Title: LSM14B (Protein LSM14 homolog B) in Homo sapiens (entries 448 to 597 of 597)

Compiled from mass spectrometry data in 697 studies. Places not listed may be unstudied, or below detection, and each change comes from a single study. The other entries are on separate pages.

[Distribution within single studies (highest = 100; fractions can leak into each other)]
• U2OS cells 100, HCT116 cells 68, HEK293T cells 46, RPE1 cells 43
• HuH-6 cells 100, PH5CH hepatocytes 85, HLE cells 82, HLF cells 77, down to PLC/PRF/5 cells 40
• MCF7 cells 100, NCI-H1975 cells 46, K562 cells 42, A431 cells 36, down to SK-MEL-2 cells 21
• AsPC-1 cells 100, Panc 10.05 cells 35, SW1990 cells 32, HPAC cells 27, down to MIA PaCa-2 cells 9
• Huh-6 cells 100, PH5CH cells 84, HLE cells 82, PH5CH-LTm cells 77, down to PLC/PRF/5 cells 40

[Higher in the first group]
• gemcitabine (20 nM, 24 h) vs untreated [human A375 melanoma cells]: 1.7-fold (n=3)
• BT-549 triple-negative breast cancer cells vs non-tumorigenic MCF-10A cells [human BT-549 breast cancer cells vs human MCF-10A breast epithelial cells]: 4.6-fold (n=9)
• primary colorectal carcinoma vs normal adjacent mucosa [colon tissue of patients with metastatic colorectal cancer]: 8.7-fold (n=4)
• 14 days of differentiation (PBS) vs undifferentiated [human neural stem cells differentiated in culture for 14 days vs human neural stem cells in culture]: 2-fold (n=3)
• doxycycline-induced EWSR1-ERG knockdown vs untreated [human EW-3 Ewing sarcoma cells with doxycycline-inducible EWSR1-ERG shRNA]: 1.5-fold (n=3)
• ATP5MG-tFT expression vs no fusion protein [human HEK293 Flp-In T-REx cells]: quantified only in ATP5MG-tFT (n=4)
• iPSC 201B7 vs parental dermal fibroblasts [human induced pluripotent stem cells 201B7 vs human dermal fibroblasts HDF1388 in culture]: 2.5-fold (n=3)
• JC polyomavirus infection (day 14) vs mock infection [small extracellular vesicles from the supernatant of human iPSC-derived astrocytes]: quantified only in JCPyV D14 (n=4)
• passage 0 vs day 17 of differentiation [human induced pluripotent stem cells differentiated into keratinocytes in culture]: 2.1-fold (n=5)
• day 34 vs day 22 of differentiation [kidney organoids differentiated from human induced pluripotent stem cells]: 2-fold (n=3)
• day 15 of differentiation vs day 0, wild type [human LUHMES cells differentiated towards neurons in culture]: 2.1-fold (n=3)
• large cell neuroendocrine carcinoma vs adenocarcinoma [early-stage non-small cell lung cancer tumours]: 1.5-fold (n=10)
• MDA-MB-231 triple-negative breast cancer cells vs non-tumorigenic MCF-10A cells [human MDA-MB-231 breast cancer cells vs human MCF-10A breast epithelial cells]: 4.3-fold (n=9)
• IGF1 supplementation vs none, day 3 of differentiation [primary human myotubes differentiated in culture from skeletal muscle myoblasts in serum-free medium]: 1.5-fold (n=4)
• 5 uM brequinar (7 days) vs DMSO [human PaTu-8902 pancreatic cancer cells]: 1.8-fold (n=3)
• differentiated vs undifferentiated, wild type [human SH-SY5Y neuroblastoma cells]: 2.8-fold (n=3)
• H2O2 (20 min) vs untreated [chromatin fraction of human U2OS cells]: 1.5-fold (n=4)

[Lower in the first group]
• ZDHHC9 knockdown vs control shRNA [human 143B osteosarcoma cells]: 1.9-fold (n=3)
• PeS-9 (4 µM, 48 h) vs DMSO vehicle [human 22Rv1 prostate cancer cells]: 1.7-fold (n=3)
• 2-cell embryo vs germinal vesicle oocyte [human oocytes and preimplantation embryos from clinically discarded material]: 2.3-fold (n=2)
• dexamethasone (1 µM, 48 h) vs untreated [human A549 lung adenocarcinoma cells]: 2.1-fold (n=4)
• SARS-CoV infection vs mock, both vehicle-treated [primary normal human bronchial epithelial cells (NHBE) grown in culture]: 1.6-fold (n=6)
• day 25 vs day 0 of differentiation [human cerebral organoids derived from stem cells]: 1.4-fold (n=4)
• day 43 vs day 0 of differentiation [human cerebral organoids derived from stem cells]: 1.4-fold (n=4)
• cortical organoids (BrainPhys medium) vs undifferentiated iPSCs [10-week cortical organoids differentiated from human induced pluripotent stem cells vs human induced pluripotent stem cells (UCLiOO017-A-1 line)]: 1.5-fold (n=3)
• embryoid body differentiation vs undifferentiated stem cells [embryoid bodies differentiated from human HS980 embryonic stem cells vs human HS980 embryonic stem cells]: 1.8-fold (n=3)
• orthochromatic stage vs polychromatophilic stage [FACS-sorted erythroid cells from in vitro differentiation of human CD34+ hematopoietic stem and progenitor cells]: 2.2-fold (n=4)
• HSV-1 infection 36 h vs 0 h [human gingival fibroblasts cultured in vitro]: 1.8-fold (n=3)
• HSV-1 infection 48 h vs 0 h [human gingival fibroblasts cultured in vitro]: 2-fold (n=3)
• HSV-1 infection 72 h vs 0 h [human gingival fibroblasts cultured in vitro]: 2.2-fold (n=3)
• TGFB1 (10 ng/mL, 48 h) vs untreated [human HCCLM3 hepatocellular carcinoma cells]: 3.7-fold (n=3)
• CSC-enriched spheroids in serum-free 3D culture vs adherent parental cells in serum-containing medium [human HCT116 colorectal cancer cells]: 1.9-fold (n=3)
• MG132 vs DMSO in complete medium [human HEK293T cells]: 1.5-fold (n=4)
• MG132 vs DMSO in cysteine-free medium [human HEK293T cells]: 2-fold (n=4)
• 14 days on 3D PDMS scaffolds vs day 0 [CD34-positive hematopoietic stem cells from mobilized peripheral blood of healthy donors, expanded in vitro]: 1.6-fold (n=4)
• simvastatin (25 µM, 48 h) vs vehicle control [human HepG2 cells]: quantified only in control (n=3, technical repeats)
• ionizing radiation-induced senescence vs proliferating cells [human hTERT RPE-1 retinal pigment epithelial cells]: 2-fold (n=4)
• Inflachromene (5 days) vs untreated [proliferative early-passage human IMR90 lung fibroblasts]: 1.5-fold (n=3)
• induced hepatocytes vs iPSCs, both control [induced hepatocytes differentiated from human iPSCs in culture vs human induced pluripotent stem cells]: 2.1-fold (n=5)
• day 1 vs day 0 of neuronal differentiation [H9 human embryonic stem cells differentiating into induced neurons by NGN2 induction]: 1.5-fold (n=2)
• day 2 vs day 0 of neuronal differentiation [H9 human embryonic stem cells differentiating into induced neurons by NGN2 induction]: 1.7-fold (n=2)
• day 4 vs day 0 of neuronal differentiation [H9 human embryonic stem cells differentiating into induced neurons by NGN2 induction]: 2.1-fold (n=2)
• day 6 vs day 0 of neuronal differentiation [H9 human embryonic stem cells differentiating into induced neurons by NGN2 induction]: 1.9-fold (n=2); this study has 3 more such comparisons
• 9 days of differentiation vs undifferentiated iPSCs [human iPSC-derived NGN2-induced glial-free excitatory neurons (igNeurons) differentiated from iPSCs]: 2.4-fold (n=3)
• day 40 neurons vs undifferentiated iPSCs [human iPSC-derived NGN2-induced glial-free excitatory neurons (igNeurons) differentiated from iPSCs]: 3.3-fold (n=3)
• day 60 vs day 5 of maturation, cTnC D65A mutant [human iPSC-derived cardiomyocytes]: 4.1-fold (n=3)
• iPSC-derived endothelial cells (day 21) vs undifferentiated iPSCs [human iPSC-derived endothelial cells vs human induced pluripotent stem cells]: 2.8-fold (n=3)
• day 17 of differentiation vs day 0 [human induced pluripotent stem cells differentiated into keratinocytes in culture]: 5.4-fold (n=5)
• day 3 of neuronal differentiation vs undifferentiated iPSCs [human KOLF2.1J iPSCs differentiated into neurons in culture]: 1.9-fold (n=5)
• day 7 of neuronal differentiation vs undifferentiated iPSCs [human KOLF2.1J iPSCs differentiated into neurons in culture]: 2.3-fold (n=5)
• day 10 of neuronal differentiation vs undifferentiated iPSCs [human KOLF2.1J iPSCs differentiated into neurons in culture]: 1.8-fold (n=5)
• day 14 of neuronal differentiation vs undifferentiated iPSCs [human KOLF2.1J iPSCs differentiated into neurons in culture]: 1.6-fold (n=5)
• day 3 vs day 0 of doxycycline-induced NGN3 differentiation [human NGN3-inducible iPSC-derived neurons (NGN3m line) differentiated in culture]: 2-fold (n=3)
• day 5 vs day 0 of doxycycline-induced NGN3 differentiation [human NGN3-inducible iPSC-derived neurons (NGN3m line) differentiated in culture]: 2.9-fold (n=3)
• day 5 vs day 3 of doxycycline-induced NGN3 differentiation [human NGN3-inducible iPSC-derived neurons (NGN3m line) differentiated in culture]: 1.5-fold (n=3)
• H1N1 (MOI 5, 5 days) vs mock infection [human iPSC-derived (KOLF2.1J) neurons differentiated for 21 days]: 1.7-fold (n=3)
• HSV-1 (MOI 0.1, 5 days) vs mock infection [human iPSC-derived (KOLF2.1J) neurons differentiated for 21 days]: 1.7-fold (n=3)
• day 4 of differentiation vs day 0 iPSCs [human Ff-I01 iPSCs differentiated into hepatocyte-like cells in 2D culture]: 1.4-fold (n=2)
• day 7 of differentiation vs day 0 iPSCs [human Ff-I01 iPSCs differentiated into hepatocyte-like cells in 2D culture]: 1.8-fold (n=3)
• day 9 of differentiation vs day 0 iPSCs [human Ff-I01 iPSCs differentiated into hepatocyte-like cells in 2D culture]: 2.1-fold (n=3)
• day 11 of differentiation vs day 0 iPSCs [human Ff-I01 iPSCs differentiated into hepatocyte-like cells in 2D culture]: 2.5-fold (n=3); this study has 3 more such comparisons
• apical-out suspension culture vs Matrigel culture, both in differentiation medium for 6 days [human jejunal enteroids derived from adult stem cells]: 2.8-fold (n=4)
• ATP6V1E1 knockdown vs non-targeting control [lysosomes isolated by Lyso-IP from human K562 CRISPRi cells (total lysosomal extract)]: 1.5-fold (n=3)
• imatinib-resistant ImR vs parental K562, both drug-free [human K562 chronic myeloid leukemia cells and their imatinib-resistant derivative ImR]: 1.3-fold (n=4)
• MALAT1 knockdown vs negative control [human LM3 hepatocellular carcinoma cells]: 1.5-fold (n=3)
• LNCaP prostate cancer cells vs benign RWPE-1 cells, both in MEM [human LNCaP prostate cancer cells vs human RWPE-1 benign prostate epithelial cells]: 1.8-fold (n=3)
• 10 nM R1881 vs ethanol vehicle [human LNCaP cells grown in charcoal-stripped serum medium]: 2.5-fold (n=3)
• compound T (48 h) vs DMSO [human LNCaP cells]: 1.8-fold (n=3)
• palbociclib (7 days) vs DMSO, in serum-containing medium [human MDA-MB-231 breast cancer cells]: 1.6-fold (n=2)
• palbociclib (7 days) vs DMSO, serum-free medium for the last 24 h [human MDA-MB-231 breast cancer cells]: 1.6-fold (n=3)
• PRLX-93936 (500 nM, 10 h) vs DMSO [human PANC-1 pancreatic cancer cells]: 1.5-fold (n=3)
• day 59 duct-like organoids vs day 13 pancreatic progenitors [pancreatic cells differentiated in vitro from human embryonic stem cell line HUES8]: 1.7-fold (n=3)
• ZNF217 knockout vs wild type [human RC-K8 lymphoma cell clones]: 2.6-fold (n=4)
• day 8 vs day 0 of neuronal induction, 2D culture [human ReNcell neural stem cells differentiated into neurons]: 1.4-fold (n=2)
• day 18 vs day 0 of neuronal induction, 2D culture [human ReNcell neural stem cells differentiated into neurons]: 1.7-fold (n=2)
• day 18 vs day 0 of neuronal induction, 3D culture [human ReNcell neural stem cells differentiated into neurons]: 1.3-fold (n=2)
• 10 µM TBBPA vs DMSO (8 days) [in vitro differentiated human SGBS adipocytes]: 1.5-fold (n=4)
• differentiation for 10 days vs undifferentiated, wild type [human SH-SY5Y neuroblastoma cells]: 2-fold (n=3)
• 2% DMSO vs N2B27 medium without DMSO [human naive pluripotent stem cells differentiated in 2D culture toward trophectoderm]: 1.6-fold
• temozolomide for 10 days vs untreated [human U251 glioblastoma cells under continuous temozolomide treatment]: 1.6-fold (n=5)
• CPSF6 knockdown vs non-silencing control, both at 37 °C [human U-2 OS osteosarcoma cells]: 1.8-fold (n=4)
• CPSF6 knockdown vs non-silencing control, both at 39 °C [human U-2 OS osteosarcoma cells]: 1.6-fold (n=4)
• etoposide-resistant WERI-ETOR vs parental WERI-RB1 [human WERI-RB1 retinoblastoma cells]: 2.2-fold (n=5)
• aging vs control [human WI-38 fibroblast cells]: 2.9-fold

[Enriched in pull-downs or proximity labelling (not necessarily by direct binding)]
• Sid bait pull-down vs resin without bait, untreated cells [Sid-bait resin pull-downs from human cultured cells]: quantified only in untreated, Sid (n=3)
• Sid bait pull-down vs resin without bait, monensin-treated cells [Sid-bait resin pull-downs from human cultured cells]: quantified only in monensin, Sid (n=3)
• LNA phosphorothioate SSO pull-down vs beads alone [streptavidin bead pull-downs from lysates of differentiated human KM571 muscle cells]: quantified only in LNA SSO (n=3)
• 2'MOE phosphorothioate SSO pull-down vs beads alone [streptavidin bead pull-downs from lysates of differentiated human KM571 muscle cells]: quantified only in 2'MOE SSO (n=3)
• tcDNA phosphorothioate SSO pull-down vs beads alone [streptavidin bead pull-downs from lysates of differentiated human KM571 muscle cells]: quantified only in tcDNA SSO (n=3)
• tcDNA TSB-C1 pull-down vs beads alone [streptavidin bead pull-downs from lysates of differentiated human KM571 muscle cells]: quantified only in tcDNA TSB-C1 (n=3)
• tcDNA TSB-T3 pull-down vs beads alone [streptavidin bead pull-downs from lysates of differentiated human KM571 muscle cells]: quantified only in tcDNA TSB-T3 (n=3)
• BirA-ADAR1 p150 vs BirA-GFP, both poly(I:C) treated [BioID proximity-labeling pull-downs from human Flp-In T-REx 293 cells]: quantified only in p150 poly(I:C) (n=3)
• RNA1.2 sense probe vs antisense probe [lncRNA RAP-MS pull-downs from human foreskin fibroblasts lytically infected with HCMV Toledo]: quantified only in RNA1.2 sense (n=2)
• ZCCHC4-GFP pull-down vs GFP alone [anti-GFP pull-downs from human HEK293 cells expressing ZCCHC4-GFP vs anti-GFP pull-downs from human HEK293 cells expressing GFP]: quantified only in ZCCHC4-GFP (n=6)
• G73,74A FUBI-eS30-StHA pull-down vs HASt-GFP pull-down [StrepTactin pull-downs from human HEK293 Flp-In T-REx cells]: quantified only in G73,74A mutant (n=3)
• wild-type TTP-APEX2 pull-down vs GFP-APEX2 pull-down [streptavidin pull-downs of APEX2-labelled proteins from human HEK293 cells expressing APEX2-fused constructs]: 5.2-fold (n=3)
• AMP-Rlig1 pull-down vs bead control, unstressed cells [pull-downs with recombinant AMP-Rlig1 from lysates of human HEK293 Rlig1-knockout cells vs pull-downs with beads alone from lysates of human HEK293 Rlig1-knockout cells]: 13-fold (n=3)
• K57A-Rlig1 pull-down vs bead control, unstressed cells [pull-downs with recombinant K57A-Rlig1 from lysates of human HEK293 Rlig1-knockout cells vs pull-downs with beads alone from lysates of human HEK293 Rlig1-knockout cells]: 4.8-fold (n=3)
• AMP-Rlig1 pull-down vs bead control, menadione-treated cells [pull-downs with recombinant AMP-Rlig1 from lysates of human HEK293 Rlig1-knockout cells vs pull-downs with beads alone from lysates of human HEK293 Rlig1-knockout cells]: 8.5-fold (n=3)
• K57A-Rlig1 pull-down vs bead control, menadione-treated cells [pull-downs with recombinant K57A-Rlig1 from lysates of human HEK293 Rlig1-knockout cells vs pull-downs with beads alone from lysates of human HEK293 Rlig1-knockout cells]: 4.7-fold (n=3)
• TurboID-RNF10 (24 h) pull-down vs TurboID-eGFP (6 h induction) pull-down [streptavidin pull-downs of biotinylated proteins from human HEK293 Flp-In cells expressing TurboID-RNF10 vs streptavidin pull-downs of biotinylated proteins from human HEK293 Flp-In cells expressing TurboID-eGFP]: 3.7-fold (n=3)
• TRMT112-BirA* pull-down vs BirA* alone [BioID streptavidin pull-downs from human HEK293T cells]: 2.4-fold (n=5)
• TRMT112-BirA* pull-down vs eGFP-BirA* [BioID streptavidin pull-downs from human HEK293T cells]: 2.4-fold (n=5)
• 3xFLAG-DIDO2 pull-down vs empty vector [anti-FLAG pull-downs from human HEK293T cells transiently transfected with 3xFLAG constructs]: quantified only in DIDO2 (n=3)
• 3xFLAG-DIDO3 pull-down vs empty vector [anti-FLAG pull-downs from human HEK293T cells transiently transfected with 3xFLAG constructs]: quantified only in DIDO3 (n=3)
• wild-type TTP-APEX2 pull-down vs GFP-APEX2 control [streptavidin pull-downs of APEX2-labelled proteins from doxycycline-induced human HEK293T cells expressing APEX2 fusion constructs]: 6.8-fold (n=3)
• wild-type ZFP36L1-APEX2 pull-down vs GFP-APEX2 control [streptavidin pull-downs of APEX2-labelled proteins from human HEK293T cells expressing APEX2 fusion constructs]: 4-fold (n=3)
• anti-DCAF1 pull-down vs IgG pull-down, VPR08 (150)-treated cells [immunoprecipitates from human JJN3 myeloma cells]: quantified only in DCAF1 VPR08 150 (n=3)
• anti-DCAF1 pull-down vs IgG pull-down, VPR08 (300)-treated cells [immunoprecipitates from human JJN3 myeloma cells]: quantified only in DCAF1 VPR08 300 (n=3)
• UV crosslinked vs non-crosslinked [RNA-binding protein eRIC pull-downs from cultured patient-derived human osteosarcoma cells]: 3.6-fold (n=8)
• HA-NPHP4 wild-type pull-down vs HA-GFP alone [anti-HA pull-downs from human SK-N-BE2 neuroblastoma cells expressing HA-tagged proteins]: 2.1-fold (n=4)
• G3BP1-APEX vs NES-APEX pull-down, both with DMSO and arsenate stress [streptavidin pull-downs of APEX-biotinylated proteins from tetracycline-induced human U2OS cells under sodium arsenate stress]: 2.4-fold (n=3)
• G3BP1-APEX vs NES-APEX pull-down, both with QUMA-1 and arsenate stress [streptavidin pull-downs of APEX-biotinylated proteins from tetracycline-induced human U2OS cells under sodium arsenate stress]: 2-fold (n=4)
• MX2-TurboID fusion vs TurboID released from MX2 (T2A control), no interferon [streptavidin pull-downs of biotinylated proteins from human U87-MG cells expressing doxycycline-induced MX2 constructs with TurboID]: 5.7-fold (n=4)
• MX2-TurboID fusion vs TurboID released from MX2 (T2A control), both infected with HSV-1 [streptavidin pull-downs of biotinylated proteins from human U87-MG cells expressing doxycycline-induced MX2 constructs with TurboID]: 4.9-fold (n=4)
• MXP probe pull-down vs DMSO beads [pull-downs from lysates of BRCA1-corrected human UWB1.289 ovarian cancer cells]: quantified only in Corrected MXP (n=2)
• MXP probe pull-down vs negative-control probe MXP-NC [pull-downs from lysates of BRCA1-corrected human UWB1.289 ovarian cancer cells]: quantified only in Corrected MXP (n=2)

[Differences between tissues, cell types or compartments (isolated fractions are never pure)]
• fibroblasts vs iPSCs [Homo sapiens]: 1.7-fold lower (n=3)
• foreskin fibroblasts vs HS980 embryonic stem cells [Homo sapiens]: 1.3-fold lower (n=3)
• HCT116 vs HCT15 cells, both with BSA vehicle [Homo sapiens]: 1.5-fold higher (n=6)
• HUVECs vs iPSCs [Homo sapiens]: 3.8-fold lower (n=3)
• hiPS cells vs HEK293 cells, both carrying inducible KRAB-dCas9 [Homo sapiens]: 3.1-fold higher (n=3)
• neurites vs somata, wild-type ZNF804A [Homo sapiens iPSC-derived cortical neurons]: 2.3-fold lower (n=5)
• hSYN1::dTomato+ neurons vs SOX2::EGFP+ progenitors at day 40 [Homo sapiens]: 1.5-fold higher (n=3)
• hSYN1::dTomato+ neurons vs SOX2::EGFP+ progenitors at day 60 [Homo sapiens]: 1.5-fold higher (n=3)
• hSYN1::dTomato+ neurons vs SOX2::EGFP+ progenitors at day 90 [Homo sapiens]: 1.6-fold higher (n=3)
• hSYN1::dTomato+ neurons vs SOX2::EGFP+ progenitors at day 120 [Homo sapiens]: 1.7-fold higher (n=3)
• RKO cells vs iPSCs [Homo sapiens]: 3.4-fold lower (n=3)

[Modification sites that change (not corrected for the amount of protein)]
• K172 acetylation (Q9BX40): MS-275 (3 µM, 24 h) vs untreated [human HAP1 cells]: 1.4-fold lower (n=3)
• S104 phosphorylation (Q9BX40): cisplatin for 24 h vs untreated, V5-CT45 cells [human OVCAR5 ovarian cancer cells]: 2.8-fold higher (n=4)
• S106 phosphorylation (Q9BX40): 10% serum (10 min) vs untreated [human cardiac myocytes (HCM) in culture]: 15-fold higher (n=4)
• S106 phosphorylation (Q9BX40): cisplatin for 24 h vs untreated, V5-CT45 cells [human OVCAR5 ovarian cancer cells]: 2.7-fold higher (n=4)
• S106 phosphorylation (Q9BX40): 10 µM ALGERNON (72 h) vs untreated [human U251 glioblastoma cells]: 2.1-fold higher (n=4)
• S115 phosphorylation (Q9BX40): cisplatin for 24 h vs untreated, V5-CT45 cells [human OVCAR5 ovarian cancer cells]: 2.5-fold higher (n=4)
• S115 phosphorylation (Q9BX40): 10 µM ALGERNON (72 h) vs untreated [human U251 glioblastoma cells]: 1.7-fold higher (n=4)
• S154 phosphorylation (Q9BX40): SARS-CoV-2 infection (24 h) vs mock [human A549-ACE2 cells]: 1.7-fold lower (n=3)
• S154 phosphorylation (Q9BX40): 10% serum (10 min) vs untreated [human ML-1 cells]: 3.6-fold lower (n=4)
• S154 phosphorylation (Q9BX40): 10 µM ALGERNON (72 h) vs untreated [human U251 glioblastoma cells]: 1.9-fold higher (n=4)
• S165 phosphorylation (Q9BX40): 30 min anti-IgM stimulation vs unstimulated, both with DMSO solvent [human BL-2 Burkitt lymphoma cells]: 1.6-fold lower (n=2)
• S165 phosphorylation (Q9BX40): 10% serum (10 min) vs untreated [human cardiac myocytes (HCM) in culture]: 4.5-fold lower (n=4)
• S165 phosphorylation (Q9BX40): 10% serum (10 min) vs untreated [human DLD-1 cells]: 2.4-fold lower (n=4)
• S165 phosphorylation (Q9BX40): 10% serum (10 min) vs untreated [human HaCaT cells]: 3.3-fold lower (n=4)
• S165 phosphorylation (Q9BX40): 4 days vs 0 min of differentiation [human pluripotent stem cells differentiating into cerebral organoids]: 1.4-fold lower (n=4)
• S233 phosphorylation (Q9BX40): vvDD-IL2 vaccinia virus infection vs mock [human PANC-1 pancreatic carcinoma cells]: 1.6-fold higher (n=4)
• S233 phosphorylation (Q9BX40): ZNF217 knockout vs wild type [human RC-K8 lymphoma cell clones]: 3.5-fold lower (n=4)